## Ciprofloxacin-resistant versus ciprofloxacin-sensitive Staphylococcus aureus in broth culture

A ciprofloxacin-resistant Staphylococcus aureus strain was compared with a sensitive strain, both grown in tryptic soy broth, by label-free DIA proteomics of whole cells. Ciprofloxacin inhibits DNA gyrase and topoisomerase IV. Overproduction of the NorA efflux pump, which exports fluoroquinolones, is a common resistance route in staphylococci.

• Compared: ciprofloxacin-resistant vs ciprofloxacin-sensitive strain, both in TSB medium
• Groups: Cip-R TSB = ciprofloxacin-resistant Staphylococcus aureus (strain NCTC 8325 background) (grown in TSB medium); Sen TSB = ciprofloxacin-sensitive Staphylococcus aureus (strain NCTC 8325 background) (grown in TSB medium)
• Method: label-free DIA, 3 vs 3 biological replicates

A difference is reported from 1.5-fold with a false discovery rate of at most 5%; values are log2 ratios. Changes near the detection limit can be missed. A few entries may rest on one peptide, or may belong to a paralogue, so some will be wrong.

Of 1423 proteins compared, 116 were higher and 141 lower in “Cip-R TSB” than in “Sen TSB”.

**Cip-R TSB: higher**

| symbol | description | log2 fold change | replicates agreeing |
| --- | --- | --- | --- |
| ureA | Urease subunit gamma | +6.7 | 3/3 |
| ureE | Urease accessory protein UreE | +5.9 | 3/3 |
| ureG | Urease accessory protein UreG | +5.0 | 3/3 |
| SAOUHSC_00325 | Efem/EfeO family lipoprotein | +4.5 | 3/3 |
| ureC | Urease subunit alpha | +4.0 | 3/3 |
| SAOUHSC_00702 | PPC domain-containing protein | +3.9 | 3/3 |
| SAOUHSC_00703 | Quinolone resistance protein NorA | +3.5 | 3/3 |
| SAOUHSC_00705 | Cys-tRNA(Pro)/Cys-tRNA(Cys) deacylase | +3.3 | 3/3 |
| ureD | Urease accessory protein UreD | +3.1 | 3/3 |
| SAOUHSC_00712 | NADP-dependent oxidoreductase domain-containing protein | +3.1 | 3/3 |
| ureF | Urease accessory protein UreF | +3.1 | 3/3 |
| SAOUHSC_00716 | DoxX family protein | +3.0 | 3/3 |
| SAOUHSC_00992 | Transcriptional regulator, MarR family, putative | +3.0 | 3/3 |
| saeS | Histidine protein kinase SaeS | +2.9 | 3/3 |
| SAOUHSC_00710 | N-acetylglucosamine-6-phosphate deacetylase | +2.9 | 3/3 |
| SAOUHSC_00326 | Deferrochelatase | +2.8 | 3/3 |
| SAOUHSC_00139 | Acyl-CoA dehydrogenase | +2.8 | 3/3 |
| saeR | Response regulator SaeR | +2.7 | 3/3 |
| mntH | Divalent metal cation transporter MntH | +2.7 | 3/3 |
| SAOUHSC_00135 | DUF4242 domain-containing protein | +2.6 | 3/3 |
| SAOUHSC_00717 | DM13 domain-containing protein | +2.6 | 3/3 |
| sarV | HTH-type transcriptional regulator SarV | +2.6 | 3/3 |
| SAOUHSC_00105 | Phosphonate ABC transporter, substrate-binding protein, putative | +2.3 | 3/3 |
| SAOUHSC_00363 | Uncharacterized protein | +2.2 | 3/3 |
| SAOUHSC_00713 | Glycosyltransferase 2-like domain-containing protein | +2.2 | 3/3 |
| SAOUHSC_02744 | Quaternary amine transport ATP-binding protein | +2.2 | 2/2 |
| phnC | Phosphonates import ATP-binding protein PhnC | +2.1 | 3/3 |
| SAOUHSC_01799 | Sensor protein kinase WalK | +2.0 | 3/3 |
| SAOUHSC_00422 | Trans-sulfuration enzyme family protein, putative | +2.0 | 3/3 |
| lipA | Lipoyl synthase | +2.0 | 3/3 |
| SAOUHSC_03016 | NodB homology domain-containing protein | +1.9 | 3/3 |
| odhB | Dihydrolipoyllysine-residue succinyltransferase component of 2-oxoglutarate dehydrogenase complex | +1.9 | 3/3 |
| thiE | Thiamine-phosphate synthase | +1.8 | 3/3 |
| SAOUHSC_00711 | HlyC/CorC family transporter | +1.7 | 3/3 |
| SAOUHSC_01679 | Threonylcarbamoyladenosine tRNA methylthiotransferase MtaB | +1.5 | 3/3 |
| nikA | Nickel-binding protein NikA | +1.5 | 3/3 |
| pyrE | Orotate phosphoribosyltransferase | +1.5 | 3/3 |
| SAOUHSC_02272 | Uncharacterized protein | +1.5 | 3/3 |
| SAOUHSC_00421 | cysteine synthase | +1.4 | 3/3 |
| SAOUHSC_00337 | Cyclase family protein | +1.4 | 3/3 |
| uppP | Undecaprenyl-diphosphatase | +1.4 | 3/3 |
| SAOUHSC_00708 | Fructose specific permease, putative | +1.4 | 3/3 |
| SAOUHSC_01761 | DUF4930 family protein | +1.3 | 3/3 |
| SAOUHSC_02389 | Cation efflux family protein, putative | +1.3 | 3/3 |
| carA | Carbamoyl phosphate synthase small chain | +1.3 | 3/3 |
| SAOUHSC_00707 | Tagatose-6-phosphate kinase | +1.2 | 3/3 |
| dacA | Diadenylate cyclase | +1.2 | 3/3 |
| pyrB | Aspartate carbamoyltransferase catalytic subunit | +1.2 | 3/3 |
| queC | 7-cyano-7-deazaguanine synthase | +1.2 | 3/3 |
| carB | Carbamoyl phosphate synthase large chain | +1.2 | 3/3 |
| SAOUHSC_01990 | Amino acid ABC transporter, ATP-binding protein, putative | +1.2 | 2/2 |
| asp1 | Accessory Sec system protein Asp1 | +1.2 | 3/3 |
| SAOUHSC_02090 | Conserved hypothetical phage protein | +1.1 | 3/3 |
| pyrC | Dihydroorotase | +1.1 | 3/3 |
| queH | Epoxyqueuosine reductase QueH | +1.1 | 3/3 |
| SAOUHSC_02587 | CAAX prenyl protease 2/Lysostaphin resistance protein A-like domain-containing protein | +1.1 | 3/3 |
| rpmJ | Large ribosomal subunit protein bL36 | +1.1 | 3/3 |
| SAOUHSC_00244 | Uncharacterized protein | +1.1 | 3/3 |
| SAOUHSC_00706 | HTH deoR-type domain-containing protein | +1.1 | 3/3 |
| SAOUHSC_01716 | Peptidase family U32 C-terminal domain-containing protein | +1.0 | 3/3 |
| SAOUHSC_02839 | L-serine dehydratase | +1.0 | 2/2 |
| SAOUHSC_00974 | Glycosyl transferase, group 1 | +1.0 | 3/3 |
| pyrF | Orotidine 5'-phosphate decarboxylase | +1.0 | 3/3 |
| tenA | Aminopyrimidine aminohydrolase | +1.0 | 3/3 |
| SAOUHSC_02909 | Dihydroorotate dehydrogenase (quinone) | +1.0 | 3/3 |
| menE | 2-succinylbenzoate--CoA ligase | +1.0 | 3/3 |
| queE | 7-carboxy-7-deazaguanine synthase | +1.0 | 3/3 |
| SAOUHSC_00972 | Uncharacterized protein | +0.9 | 3/3 |
| SAOUHSC_00973 | Uncharacterized protein | +0.9 | 3/3 |
| SAOUHSC_02812 | DUF2188 domain-containing protein | +0.9 | 3/3 |
| pdxT | Pyridoxal 5'-phosphate synthase subunit PdxT | +0.9 | 3/3 |
| mnhA2 | Putative antiporter subunit mnhA2 | +0.9 | 3/3 |
| SAOUHSC_01456 | PepSY domain-containing protein | +0.9 | 3/3 |
| SAOUHSC_00410 | CobW C-terminal domain-containing protein | +0.9 | 3/3 |
| ssaA2 | Staphylococcal secretory antigen ssaA2 | +0.9 | 3/3 |
| SAOUHSC_01717 | U32 family peptidase | +0.9 | 3/3 |
| SAOUHSC_02582 | Putative formate dehydrogenase SAOUHSC_02582 | +0.8 | 3/3 |
| nfrA | NADPH-dependent oxidoreductase | +0.8 | 3/3 |
| ecfA2 | Energy-coupling factor transporter ATP-binding protein EcfA2 | +0.8 | 3/3 |
| rlmN | Probable dual-specificity RNA methyltransferase RlmN | +0.8 | 3/3 |
| SAOUHSC_01165 | Uracil permease, putative | +0.8 | 3/3 |
| SAOUHSC_01888 | Riboflavin synthase | +0.8 | 3/3 |
| prsA | Foldase protein PrsA | +0.8 | 3/3 |
| rpsO | Small ribosomal subunit protein uS15 | +0.8 | 3/3 |
| sarS | HTH-type transcriptional regulator SarS | +0.7 | 3/3 |
| SAOUHSC_00648 | NupC/NupG family nucleoside CNT transporter | +0.7 | 3/3 |
| SAOUHSC_01882 | Serine aminopeptidase S33 domain-containing protein | +0.7 | 3/3 |
| SAOUHSC_02774 | Carboxymuconolactone decarboxylase-like domain-containing protein | +0.7 | 3/3 |
| SAOUHSC_00720 | 6-carboxy-5,6,7,8-tetrahydropterin synthase | +0.7 | 3/3 |
| fmtA | Teichoic acid D-alanine hydrolase | +0.7 | 3/3 |
| SAOUHSC_02099 | Sensor protein VraS | +0.7 | 3/3 |
| SAOUHSC_02596 | Uncharacterized protein | +0.7 | 3/3 |
| SAOUHSC_01781 | Uncharacterized protein | +0.7 | 3/3 |
| SAOUHSC_02698 | Amino acid ABC transproter, permease protein, putative | +0.7 | 3/3 |
| SAOUHSC_00615 | Haloacid dehalogenase-like hydrolase, putative | +0.7 | 3/3 |
| SAOUHSC_01049 | Spermidine/putrescine ABC transporter, spermidine/putrescine-binding protein, putative | +0.6 | 3/3 |
| miaB | tRNA-2-methylthio-N(6)-dimethylallyladenosine synthase | +0.6 | 3/3 |
| SAOUHSC_00991 | Acyltransferase 3 domain-containing protein | +0.6 | 3/3 |
| msrR | Regulatory protein MsrR | +0.6 | 3/3 |
| SAOUHSC_01061 | Uncharacterized protein | +0.6 | 3/3 |
| ribBA | Riboflavin biosynthesis protein RibBA | +0.6 | 3/3 |
| SAOUHSC_02374 | Peptidase M20 domain-containing protein 2 | +0.6 | 3/3 |
| SAOUHSC_02811 | RelA/SpoT domain-containing protein | +0.6 | 3/3 |
| SAOUHSC_00202 | DUF488 domain-containing protein | +0.6 | 3/3 |
| SAOUHSC_00723 | Chorismate-utilising enzyme C-terminal domain-containing protein | +0.6 | 3/3 |
| gatC | Aspartyl/glutamyl-tRNA(Asn/Gln) amidotransferase subunit C | +0.6 | 3/3 |
| SAOUHSC_02145 | Uncharacterized protein | +0.6 | 3/3 |
| SAOUHSC_00730 | DNA helicase RecQ | +0.6 | 3/3 |

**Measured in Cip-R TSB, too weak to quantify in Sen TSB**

| gene | description | replicates detected |
| --- | --- | --- |
| ureB | Urease subunit beta | 3/3 |
| SAOUHSC_00327 | FTR1 family iron permease | 3/3 |
| SAOUHSC_00088 | NAD-dependent epimerase/dehydratase domain-containing protein | 3/3 |
| lytN | Probable cell wall hydrolase LytN | 3/3 |
| SAOUHSC_02557 | Urea transporter, putative | 3/3 |
| SAOUHSC_00089 | Bacterial sugar transferase domain-containing protein | 3/3 |
| SAOUHSC_00137 | ABC transporter substrate-binding protein | 3/3 |
| SAOUHSC_00136 | ABC transporter domain-containing protein | 3/3 |

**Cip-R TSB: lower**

| gene | protein name | log2 fold change | replicates agreeing |
| --- | --- | --- | --- |
| SAOUHSC_01135 | Beta-class phenol-soluble modulin | -4.9 | 3/3 |
| SAOUHSC_01415 | VOC domain-containing protein | -4.2 | 2/2 |
| ald1 | Alanine dehydrogenase 1 | -3.2 | 3/3 |
| SAOUHSC_00950 | Esterase family protein | -2.8 | 3/3 |
| SAOUHSC_00197 | Glutaryl-CoA dehydrogenase | -2.7 | 2/2 |
| SAOUHSC_02820 | ABC transporter domain-containing protein | -2.7 | 3/3 |
| SAOUHSC_01730 | UPF0337 protein SAOUHSC_01730 | -2.6 | 3/3 |
| clpB | Chaperone protein ClpB | -2.3 | 3/3 |
| pckA | Phosphoenolpyruvate carboxykinase (ATP) | -2.2 | 3/3 |
| pflB | Formate acetyltransferase | -2.1 | 3/3 |
| sbnB | N-((2S)-2-amino-2-carboxyethyl)-L-glutamate dehydrogenase | -2.1 | 3/3 |
| SAOUHSC_00845 | UPF0337 protein SAOUHSC_00845 | -2.1 | 3/3 |
| SAOUHSC_01729 | Uncharacterized protein | -2.1 | 3/3 |
| esxA | Type VII secretion system extracellular protein A | -2.0 | 3/3 |
| SAOUHSC_02604 | SDR family oxidoreductase | -2.0 | 2/2 |
| SAOUHSC_02519 | N-acetyltransferase domain-containing protein | -1.9 | 3/3 |
| SAOUHSC_01832 | Aminotransferase class V domain-containing protein | -1.9 | 3/3 |
| SAOUHSC_01833 | D-3-phosphoglycerate dehydrogenase | -1.9 | 3/3 |
| sle1 | N-acetylmuramoyl-L-alanine amidase sle1 | -1.8 | 3/3 |
| SAOUHSC_01321 | Threonine synthase | -1.8 | 3/3 |
| SAOUHSC_00584 | LXG domain-containing protein | -1.8 | 3/3 |
| SAOUHSC_00637 | ABC transporter domain-containing protein | -1.7 | 3/3 |
| asp23 | Alkaline shock protein 23 | -1.6 | 3/3 |
| SAOUHSC_01819 | Putative universal stress protein SAOUHSC_01819 | -1.6 | 3/3 |
| hpf | Ribosome hibernation promotion factor | -1.6 | 3/3 |
| aldA | Putative aldehyde dehydrogenase AldA | -1.6 | 3/3 |
| gpmA | 2,3-bisphosphoglycerate-dependent phosphoglycerate mutase | -1.6 | 3/3 |
| SAOUHSC_02980 | Isochorismatase-like domain-containing protein | -1.6 | 3/3 |
| SAOUHSC_00634 | ABC transporter, substrate-binding protein, putative | -1.6 | 3/3 |
| isdB | Iron-regulated surface determinant protein B | -1.5 | 3/3 |
| cntA | Metal-staphylopine-binding protein CntA | -1.5 | 3/3 |
| dabA | Probable inorganic carbon transporter subunit DabA | -1.5 | 2/2 |
| SAOUHSC_02258 | Nitroreductase domain-containing protein | -1.5 | 3/3 |
| isdG | Heme oxygenase (staphylobilin-producing) 1 | -1.4 | 3/3 |
| SAOUHSC_02381 | Ferritin/DPS domain-containing protein | -1.4 | 3/3 |
| SAOUHSC_01264 | Uncharacterized protein | -1.4 | 3/3 |
| essB | Type VII secretion system protein EssB | -1.4 | 3/3 |
| SAOUHSC_00923 | ABC transmembrane type-1 domain-containing protein | -1.4 | 2/2 |
| SAOUHSC_00895 | Glutamate dehydrogenase | -1.3 | 3/3 |
| groES | Co-chaperonin GroES | -1.3 | 3/3 |
| SAOUHSC_02442 | DUF2273 domain-containing protein | -1.3 | 3/3 |
| isaA | Probable transglycosylase IsaA | -1.2 | 3/3 |
| mcsB | Protein-arginine kinase | -1.2 | 3/3 |
| SAOUHSC_00926 | Oligopeptide ABC transporter, ATP-binding protein, putative | -1.2 | 3/3 |
| rocD | Ornithine aminotransferase | -1.2 | 3/3 |
| SAOUHSC_02402 | Mannitol-specific phosphotransferase enzyme IIA component | -1.2 | 3/3 |
| SAOUHSC_00356 | PepSY domain-containing protein | -1.2 | 3/3 |
| SAOUHSC_02585 | HTH deoR-type domain-containing protein | -1.2 | 3/3 |
| sodM | Superoxide dismutase [Mn/Fe] 2 | -1.2 | 3/3 |
| SAOUHSC_01399 | Uncharacterized hydrolase SAOUHSC_01399 | -1.1 | 3/3 |
| SAOUHSC_01670 | Cytidine deaminase | -1.1 | 2/2 |
| SAOUHSC_00686 | Uncharacterized protein | -1.1 | 3/3 |
| gtfB | UDP-N-acetylglucosamine--peptide N-acetylglucosaminyltransferase stabilizing protein GtfB | -1.1 | 3/3 |
| fhs | Formate--tetrahydrofolate ligase | -1.1 | 3/3 |
| lytR | Transcriptional regulatory protein LytR | -1.1 | 3/3 |
| SAOUHSC_00749 | Fe/B12 periplasmic-binding domain-containing protein | -1.1 | 3/3 |
| purH | Bifunctional purine biosynthesis protein PurH | -1.1 | 3/3 |
| SAOUHSC_00924 | ABC transmembrane type-1 domain-containing protein | -1.1 | 3/3 |
| SAOUHSC_01794 | Glyceraldehyde-3-phosphate dehydrogenase | -1.1 | 3/3 |
| SAOUHSC_02460 | NADP-dependent oxidoreductase domain-containing protein | -1.1 | 3/3 |
| argG | Argininosuccinate synthase | -1.1 | 3/3 |
| SAOUHSC_03022 | UPF0312 protein SAOUHSC_03022 | -1.1 | 3/3 |
| SAOUHSC_00819 | Cold shock protein CspA | -1.0 | 3/3 |
| isdI | Heme oxygenase (staphylobilin-producing) 2 | -1.0 | 3/3 |
| clpC | ATP-dependent Clp protease ATP-binding subunit ClpC | -1.0 | 3/3 |
| fda | Fructose-bisphosphate aldolase class 1 | -1.0 | 3/3 |
| SAOUHSC_00190 | GP-PDE domain-containing protein | -1.0 | 3/3 |
| SAOUHSC_00748 | ABC transporter domain-containing protein | -1.0 | 3/3 |
| SAOUHSC_02827 | Uncharacterized protein | -1.0 | 3/3 |
| SAOUHSC_02443 | Alkaline shock response membrane anchor protein AmaP | -1.0 | 3/3 |
| purM | Phosphoribosylformylglycinamidine cyclo-ligase | -1.0 | 3/3 |
| SAOUHSC_00426 | Lipoprotein | -1.0 | 3/3 |
| menC | o-succinylbenzoate synthase | -1.0 | 3/3 |
| SAOUHSC_00569 | APC family permease | -1.0 | 3/3 |
| SAOUHSC_00330 | DUF1398 domain-containing protein | -0.9 | 3/3 |
| SAOUHSC_02751 | Carboxylic ester hydrolase | -0.9 | 3/3 |
| bioB | Biotin synthase | -0.9 | 3/3 |
| dapH | 2,3,4,5-tetrahydropyridine-2,6-dicarboxylate N-acetyltransferase | -0.9 | 3/3 |
| SAOUHSC_00074 | Periplasmic binding protein, putative | -0.9 | 3/3 |
| SAOUHSC_01091 | RNA 2-O ribose methyltransferase substrate binding domain-containing protein | -0.9 | 3/3 |
| SAOUHSC_01320 | Homoserine dehydrogenase | -0.9 | 3/3 |
| ctsR | Transcriptional regulator CtsR | -0.9 | 3/3 |
| SAOUHSC_00304 | Luciferase-like domain-containing protein | -0.9 | 3/3 |
| clpL | ATP-dependent Clp protease ATP-binding subunit ClpL | -0.9 | 3/3 |
| mtlD | Mannitol-1-phosphate 5-dehydrogenase | -0.9 | 3/3 |
| SAOUHSC_02387 | NAD(P)-binding domain-containing protein | -0.9 | 3/3 |
| sarR | HTH-type transcriptional regulator SarR | -0.9 | 3/3 |
| SAOUHSC_00536 | Branched-chain-amino-acid aminotransferase | -0.9 | 3/3 |
| SAOUHSC_00617 | Uncharacterized protein | -0.8 | 3/3 |
| dapA | 4-hydroxy-tetrahydrodipicolinate synthase | -0.8 | 3/3 |
| SAOUHSC_02433 | Alanine racemase N-terminal domain-containing protein | -0.8 | 3/3 |
| SAOUHSC_02265 | Accessory gene regulator protein A | -0.8 | 3/3 |
| SAOUHSC_02828 | VOC domain-containing protein | -0.8 | 3/3 |
| hisC | Histidinol-phosphate aminotransferase | -0.8 | 3/3 |
| atl | Bifunctional autolysin | -0.8 | 3/3 |
| SAOUHSC_00514 | NYN domain-containing protein | -0.8 | 3/3 |
| dnaK | Chaperone protein DnaK | -0.8 | 3/3 |
| lacR | Lactose phosphotransferase system repressor | -0.8 | 3/3 |
| SAOUHSC_00513 | Putative TrmH family tRNA/rRNA methyltransferase | -0.8 | 3/3 |
| SAOUHSC_01869 | YtxH domain-containing protein | -0.8 | 3/3 |
| msrB | Peptide methionine sulfoxide reductase MsrB | -0.8 | 3/3 |
| aroK | Shikimate kinase | -0.8 | 3/3 |
| dapB | 4-hydroxy-tetrahydrodipicolinate reductase | -0.8 | 3/3 |
| purF | Amidophosphoribosyltransferase | -0.8 | 3/3 |
| SAOUHSC_02923 | Amino acid permease | -0.7 | 3/3 |
| SAOUHSC_02244 | Probable succinyl-diaminopimelate desuccinylase | -0.7 | 3/3 |
| SAOUHSC_00731 | Carnitine transport ATP-binding protein OpuCA | -0.7 | 3/3 |
| SAOUHSC_00774 | HD domain-containing protein | -0.7 | 3/3 |
| SAOUHSC_02849 | Pyruvate oxidase, putative | -0.7 | 3/3 |
| purS | Phosphoribosylformylglycinamidine synthase subunit PurS | -0.7 | 3/3 |
| SAOUHSC_01107 | dITP/XTP pyrophosphatase | -0.7 | 3/3 |
| SAOUHSC_01027 | DUF697 domain-containing protein | -0.7 | 3/3 |
| SAOUHSC_00547 | Glycosyl transferase family 1 domain-containing protein | -0.7 | 3/3 |
| grpE | Protein GrpE | -0.7 | 3/3 |
| SAOUHSC_00319 | Luciferase-like domain-containing protein | -0.7 | 3/3 |
| SAOUHSC_00357 | HTH cro/C1-type domain-containing protein | -0.7 | 3/3 |
| SAOUHSC_00906 | Uncharacterized protein SAOUHSC_00906 | -0.7 | 3/3 |
| SAOUHSC_02660 | Magnesium transporter CorA family protein | -0.7 | 3/3 |
| odhA | 2-oxoglutarate dehydrogenase E1 component | -0.7 | 3/3 |
| mraZ | Transcriptional regulator MraZ | -0.7 | 3/3 |
| SAOUHSC_01721 | UPF0297 protein SAOUHSC_01721 | -0.7 | 3/3 |
| SAOUHSC_00732 | Probable ergothioneine transporter EgtUBC | -0.7 | 3/3 |
| rot | HTH-type transcriptional regulator rot | -0.7 | 3/3 |
| SAOUHSC_01999 | thioredoxin-dependent peroxiredoxin | -0.7 | 3/3 |
| SAOUHSC_02900 | Uncharacterized hydrolase SAOUHSC_02900 | -0.7 | 3/3 |
| aroB | 3-dehydroquinate synthase | -0.7 | 3/3 |
| groEL | Chaperonin GroEL | -0.6 | 3/3 |
| SAOUHSC_00538 | Haloacid dehalogenase-like hydrolase, putative | -0.6 | 3/3 |
| SAOUHSC_02668 | DUF3139 domain-containing protein | -0.6 | 3/3 |
| SAOUHSC_02382 | DUF393 domain-containing protein | -0.6 | 3/3 |
| SAOUHSC_00788 | Gluconeogenesis factor | -0.6 | 3/3 |
| SAOUHSC_02468 | Acetolactate synthase, putative | -0.6 | 3/3 |
| spoVG | Putative septation protein SpoVG | -0.6 | 3/3 |
| SAOUHSC_00542 | Cof-type HAD-IIB family hydrolase | -0.6 | 3/3 |
| SAOUHSC_01801 | Isocitrate dehydrogenase [NADP] | -0.6 | 3/3 |
| SAOUHSC_00284 | 5'-nucleotidase, lipoprotein e(P4) family | -0.6 | 3/3 |

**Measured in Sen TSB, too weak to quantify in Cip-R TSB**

| gene name | protein name | replicates detected |
| --- | --- | --- |
| SAOUHSC_01580 | Phi PVL ORF 30-like protein | 3/3 |
| SAOUHSC_02218 | Conserved hypothetical phage protein | 3/3 |
| SAOUHSC_02232 | Phi PVL orf 33-like protein | 3/3 |
| SAOUHSC_01846 | Putative long chain fatty acid-CoA ligase VraA | 3/3 |
| SAOUHSC_00196 | enoyl-CoA hydratase | 3/3 |

NorA is about 11-fold higher in the resistant strain, and several proteins encoded near it (SAOUHSC_00702 to 00717) rise with it, suggesting a change affecting that chromosomal region. The whole urease operon and a urea transporter are strongly raised, as are the SaeRS two-component system and iron-uptake proteins. Because the resistant strain is a single evolved isolate, some differences, such as prophage proteins not detected in it, may reflect other changes acquired during selection rather than resistance itself.